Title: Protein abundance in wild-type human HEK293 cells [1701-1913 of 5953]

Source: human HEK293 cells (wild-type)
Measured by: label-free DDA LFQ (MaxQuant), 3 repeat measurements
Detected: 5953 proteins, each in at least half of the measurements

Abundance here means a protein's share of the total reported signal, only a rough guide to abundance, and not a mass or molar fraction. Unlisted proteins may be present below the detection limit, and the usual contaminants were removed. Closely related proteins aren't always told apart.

Rank	Gene	Accession	Share (ppm)	Found in
1701	PLOD1	Q02809	83	3/3
1702	SLC25A10	Q9UBX3	83	3/3
1703	CAT	P04040	83	3/3
1704	NAPA	P54920	83	3/3
1705	COPS8	Q99627	83	3/3
1706	LIG3	P49916	83	3/3
1707	POLR2H	P52434	83	3/3
1708	LMBRD1	Q9NUN5	83	3/3
1709	ILVBL	A1L0T0	83	3/3
1710	CYP51A1	Q16850	83	3/3
1711	MRPL48	Q96GC5	83	3/3
1712	MPC2	O95563	83	3/3
1713	STX12	Q86Y82	83	3/3
1714	XRCC1	P18887	83	3/3
1715	ARHGEF16	Q5VV41	83	3/3
1716	RBM28	Q9NW13	83	3/3
1717	MRPL45	Q9BRJ2	83	3/3
1718	POLR2B	P30876	83	3/3
1719	ZC3H18	Q86VM9	83	3/3
1720	RBBP6	Q7Z6E9	82	3/3
1721	H3C15	Q71DI3	82	2/3
1722	NCSTN	Q92542	82	3/3
1723	FAF2	Q96CS3	82	3/3
1724	CDK5RAP3	Q96JB5	82	3/3
1725	CWC15	Q9P013	82	3/3
1726	PI4KA	P42356	82	3/3
1727	PNO1	Q9NRX1	82	3/3
1728	SART1	O43290	82	3/3
1729	CLCC1	Q96S66	82	3/3
1730	MRPL15	Q9P015	82	3/3
1731	SMARCC1	Q92922	82	3/3
1732	NUP85	Q9BW27	82	3/3
1733	UCHL5	Q9Y5K5	82	3/3
1734	UGGT1	Q9NYU2	82	3/3
1735	SNAP23	O00161	81	3/3
1736	LCLAT1	Q6UWP7	81	3/3
1737	DHRS7	Q9Y394	81	3/3
1738	RRM2	P31350	81	3/3
1739	CCAR1	Q8IX12	81	3/3
1740	PRPF3	O43395	81	3/3
1741	HCCS	P53701	81	3/3
1742	DNAJA3	Q96EY1	81	3/3
1743	BACC1	Q8IXM2	81	3/3
1744	VWA8	A3KMH1	81	3/3
1745	FAM3C	Q92520	81	3/3
1746	DPM1	O60762	81	3/3
1747	DYNC1LI1	Q9Y6G9	81	3/3
1748	MSI2	Q96DH6	81	3/3
1749	KPNA4	O00629	81	3/3
1750	NUP58	Q9BVL2	80	3/3
1751	SMARCA4	P51532	80	3/3
1752	SRSF4	Q08170	80	3/3
1753	DYNC1LI2	O43237	80	3/3
1754	ARPC4	P59998	80	3/3
1755	MRPL55	Q7Z7F7	80	3/3
1756	SCAMP1	O15126	80	3/3
1757	PAK2	Q13177	80	3/3
1758	COQ8A	Q8NI60	80	3/3
1759	CYFIP1	Q7L576	80	3/3
1760	TPP2	P29144	80	3/3
1761	AKAP12	Q02952	80	3/3
1762	SCARB1	Q8WTV0	80	3/3
1763	CDK4	P11802	79	3/3
1764	CTNNB1	P35222	79	3/3
1765	MAVS	Q7Z434	79	3/3
1766	NHERF1	O14745	79	3/3
1767	RPL37A	P61513	79	3/3
1768	SACM1L	Q9NTJ5	79	3/3
1769	MAP2K1	Q02750	79	3/3
1770	DCAF7	P61962	79	3/3
1771	STEAP3	Q658P3	79	3/3
1772	SUCLA2	Q9P2R7	79	3/3
1773	YTHDF2	Q9Y5A9	79	3/3
1774	ADI1	Q9BV57	79	3/3
1775	GPD2	P43304	79	3/3
1776	PGM3	O95394	79	3/3
1777	TMED1	Q13445	79	3/3
1778	EMC7	Q9NPA0	79	3/3
1779	LAMTOR3	Q9UHA4	79	3/3
1780	MPZL1	O95297	79	3/3
1781	ATP6V1E1	P36543	79	3/3
1782	MCMBP	Q9BTE3	79	3/3
1783	NTPCR	Q9BSD7	78	3/3
1784	GPX1	P07203	78	3/3
1785	CDC40	O60508	78	3/3
1786	EXOSC7	Q15024	78	3/3
1787	DCAF13	Q9NV06	78	3/3
1788	TUBG1/TUBG2	P23258	78	3/3
1789	YLPM1	P49750	78	3/3
1790	SYNGR2	O43760	78	3/3
1791	SDHC	Q99643	78	3/3
1792	TWF1	Q12792	78	3/3
1793	EXOSC3	Q9NQT5	78	3/3
1794	VPS26A	O75436	78	3/3
1795	POLR2I	P36954	78	3/3
1796	HMBS	P08397	78	3/3
1797	WDR75	Q8IWA0	78	3/3
1798	SEPHS1	P49903	78	3/3
1799	NOL6	Q9H6R4	78	3/3
1800	MRPL23	Q16540	78	3/3
1801	AP3B1	O00203	78	3/3
1802	OXA1L	Q15070	78	3/3
1803	MRPS18A	Q9NVS2	78	3/3
1804	SPG11	Q96JI7	78	2/3
1805	SREK1	Q8WXA9	78	3/3
1806	KHDRBS3	O75525	78	3/3
1807	HDAC1	Q13547	78	3/3
1808	BRI3BP	Q8WY22	78	3/3
1809	KRI1	Q8N9T8	77	3/3
1810	AP1G1	O43747	77	3/3
1811	C2orf69	Q8N8R5	77	3/3
1812	WDR46	O15213	77	3/3
1813	ACOX1	Q15067	77	3/3
1814	MAZ	P56270	77	3/3
1815	NUCB1	Q02818	77	3/3
1816	ANXA7	P20073	77	3/3
1817	TBL2	Q9Y4P3	77	3/3
1818	DBNL	Q9UJU6	77	3/3
1819	TMED4	Q7Z7H5	77	3/3
1820	SDCBP	O00560	77	3/3
1821	BAG6	P46379	77	3/3
1822	RFC3	P40938	76	3/3
1823	ZNF593	O00488	76	3/3
1824	UTP4	Q969X6	76	3/3
1825	KDM1A	O60341	76	3/3
1826	DENR	O43583	76	3/3
1827	NUCB2	P80303	76	3/3
1828	CCNT1	O60563	76	3/3
1829	OXCT1	P55809	76	3/3
1830	GNAI3	P08754	76	3/3
1831	CAPN2	P17655	76	3/3
1832	DHX8	Q14562	76	3/3
1833	NCKAP1	Q9Y2A7	76	3/3
1834	SORD	Q00796	76	3/3
1835	SLK	Q9H2G2	76	3/3
1836	RAB18	Q9NP72	76	3/3
1837	GIGYF2	Q6Y7W6	76	3/3
1838	TXLNA	P40222	76	3/3
1839	UTP6	Q9NYH9	76	3/3
1840	SPC24	Q8NBT2	76	3/3
1841	GLG1	Q92896	76	3/3
1842	PSME2	Q9UL46	76	3/3
1843	MIEN1	Q9BRT3	75	3/3
1844	PHF6	Q8IWS0	75	3/3
1845	ROMO1	P60602	75	3/3
1846	COPS5	Q92905	75	3/3
1847	SMARCD1	Q96GM5	75	3/3
1848	GNS	P15586	75	3/3
1849	EXOSC10	Q01780	75	3/3
1850	LRRFIP1	Q32MZ4	75	3/3
1851	CSTF3	Q12996	75	3/3
1852	THOC7	Q6I9Y2	75	3/3
1853	MYO6	Q9UM54	75	3/3
1854	TOMM34	Q15785	75	3/3
1855	STAMBPL1	Q96FJ0	75	3/3
1856	GALK1	P51570	75	3/3
1857	COPB2	P35606	74	3/3
1858	COPS4	Q9BT78	74	3/3
1859	MYO1D	O94832	74	3/3
1860	STAM	Q92783	74	3/3
1861	NUP214	P35658	74	3/3
1862	MAP1B	P46821	74	3/3
1863	THOC6	Q86W42	74	3/3
1864	CDS2	O95674	74	3/3
1865	IRF2BP2	Q7Z5L9	74	3/3
1866	FASTKD2	Q9NYY8	74	3/3
1867	CIAO2B	Q9Y3D0	74	3/3
1868	MRPS17	Q9Y2R5	74	3/3
1869	SBDS	Q9Y3A5	74	3/3
1870	CKAP5	Q14008	74	3/3
1871	PRKACA	P17612	74	3/3
1872	GOLGB1	Q14789	73	3/3
1873	NECTIN2	Q92692	73	3/3
1874	ATP2B1	P20020	73	3/3
1875	POLR2A	P24928	73	3/3
1876	MRPL24	Q96A35	73	3/3
1877	RDH11	Q8TC12	73	3/3
1878	TTC1	Q99614	73	3/3
1879	NPLOC4	Q8TAT6	73	3/3
1880	AP1M1	Q9BXS5	73	3/3
1881	PDLIM5	Q96HC4	73	3/3
1882	NOC4L	Q9BVI4	73	3/3
1883	HYPK	Q9NX55	73	3/3
1884	MRPL14	Q6P1L8	73	3/3
1885	PSMG1	O95456	73	3/3
1886	ARHGAP21	Q5T5U3	73	3/3
1887	PRKAR1A	P10644	73	3/3
1888	GSTK1	Q9Y2Q3	73	3/3
1889	LSM2	Q9Y333	73	3/3
1890	RAB1A	P62820	73	3/3
1891	HGS	O14964	73	3/3
1892	ZRANB2	O95218	72	3/3
1893	UNC45A	Q9H3U1	72	3/3
1894	POLR1G	O15446	72	3/3
1895	STT3B	Q8TCJ2	72	3/3
1896	PACSIN2	Q9UNF0	72	3/3
1897	ADRM1	Q16186	72	3/3
1898	PPHLN1	Q8NEY8	72	3/3
1899	BAZ1A	Q9NRL2	72	3/3
1900	COLGALT1	Q8NBJ5	72	3/3
1901	NUP98	P52948	72	3/3
1902	NUFIP2	Q7Z417	72	3/3
1903	FKBP11	Q9NYL4	72	3/3
1904	PLXNB2	O15031	72	3/3
1905	SUPV3L1	Q8IYB8	72	3/3
1906	EMC2	Q15006	72	3/3
1907	PDHX	O00330	71	3/3
1908	HUWE1	Q7Z6Z7	71	3/3
1909	CYRIB	Q9NUQ9	71	3/3
1910	GMFB	P60983	71	3/3
1911	ILKAP	Q9H0C8	71	3/3
1912	IKBIP	Q70UQ0	71	3/3
1913	TRIP13	Q15645	71	3/3